# Col7a1, Collagen alpha-1(VII) chain in Mus musculus

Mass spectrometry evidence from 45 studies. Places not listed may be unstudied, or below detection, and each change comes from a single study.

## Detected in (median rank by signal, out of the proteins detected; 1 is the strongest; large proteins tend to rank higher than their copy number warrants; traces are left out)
cornea (Mus musculus with Homo sapiens); no. 93 of 830 (1 study)
cornea; no. 140 of 1000 (2 studies, 87 to 200)
back skin dermis; no. 210 of 1900 (1 study)
paw skin; no. 480 of 6900 (2 studies, 450 to 510)
ear dermis; no. 310 of 2000 (1 study)
tear fluid; no. 330 of 1300 (2 studies, 280 to 380)
saliva; no. 600 of 2700 (1 study)
forepaw; no. 820 of 3500 (1 study)
skin; no. 740 of 2700 (3 studies, 76 to 2700)
cortical GFP-negative cells; no. 910 of 3900 (2 studies, 780 to 1000)
back skin; no. 920 of 3600 (1 study)
nucleus pulposus; no. 1300 of 4300 (1 study)
Pfa1 embryonic fibroblasts; no. 1500 of 2800 (1 study)
blood plasma; no. 1500 of 2400 (1 study)
frontal cortex; no. 2000 of 4200 (1 study)
LM3 cells; no. 2400 of 5800 (1 study)
tenocytes; no. 2600 of 6200 (1 study)
lung; no. 2600 of 5000 (5 studies, 1300 to 6200)
embryonic fibroblasts; no. 3400 of 6700 (5 studies, 980 to 6000)
colon epithelial cells; no. 3200 of 4700 (1 study)
stomach; no. 4200 of 7700 (2 studies, 4000 to 4400)
round spermatids; no. 3600 of 5200 (1 study)
NIH-3T3 cells; no. 3900 of 5700 (1 study)
thymus; no. 5100 of 8000 (1 study)
CD8+ T cells; no. 5300 of 7700 (1 study)

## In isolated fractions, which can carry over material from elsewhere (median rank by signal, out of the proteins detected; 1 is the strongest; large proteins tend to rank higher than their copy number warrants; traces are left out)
SCLC cells, extracellular vesicles; no. 29 of 2300 (1 study)
tail tendon, soluble fraction; no. 51 of 2600 (1 study)
pancreas, extracellular matrix-enriched fraction; no. 230 of 1200 (1 study)
astrocytes, culture medium; no. 770 of 3400 (1 study)

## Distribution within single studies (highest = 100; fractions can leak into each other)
stomach 100, lung 25
paw skin 100, dorsal spinal cord 2
fractions of 4T1 cells: motile vesicles 100, large extracellular vesicles 21, 2800 g pellet 16, small extracellular vesicles 12, down to blebbisomes 10

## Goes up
DSS colitis day 80 vs healthy, in decellularized extracellular matrix of colon from mice: 2.4x (n=5)
6-AN/Cys@ZIF-8 (24 h) vs untreated, in mouse Hepa1-6 hepatoma cells: 4.6x (n=4)
bleomycin-induced fibrosis at day 28 vs healthy day 0, in lung tissue of mice: 4.5x (n=4)
cerulein-induced acute pancreatitis vs sham, in pancreas of mice: 1.9x (n=6)
old vs young, in back skin of mice: 2.3x (n=4)
female vs male, in aged mice, in tear fluid of C57BL/6 mice: 2.6x (n=9)

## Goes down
trametinib plus nintedanib (3 days) vs untreated, in secreted proteins in concentrated culture supernatant of mouse 9091 pancreatic cancer cells: quantified only in 9091 control (n=3)
day 3 vs day 0 of reprogramming, wild-type, in mouse embryonic fibroblasts and early iPSC colonies during reprogramming with Yamanaka factors: 2.7x (n=3)
day 3 vs day 0 of reprogramming, CYLD-deficient, in mouse embryonic fibroblasts and early iPSC colonies during reprogramming with Yamanaka factors: 2.4x (n=3)
RDEB vs wild type, 3-4 weeks old, in forepaws of mice: 110x (n=3)
RDEB vs wild type, 10 weeks old, in forepaws of mice: 40x (n=3)

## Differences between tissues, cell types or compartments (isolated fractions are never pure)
MoVes vs small EVs, in extracellular vesicles from mouse 4T1 breast cancer cells: 9.1x higher (n=3)
MoVes vs large EVs, in extracellular vesicles from mouse 4T1 breast cancer cells: 4x higher (n=3)